== Deoxyribose-phosphate aldolase (deoC), Vibrio parahaemolyticus ==

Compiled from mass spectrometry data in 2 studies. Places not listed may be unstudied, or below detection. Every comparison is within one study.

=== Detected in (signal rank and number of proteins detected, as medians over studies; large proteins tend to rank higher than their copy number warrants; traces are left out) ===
- biofilm | rank 150 of 1600 (1 study)
- cultured cells | rank 210 of 2200 (1 study)

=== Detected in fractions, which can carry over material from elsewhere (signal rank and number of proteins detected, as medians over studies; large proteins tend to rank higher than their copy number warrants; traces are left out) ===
- cultured cells, culture medium | rank 220 of 790 (1 study)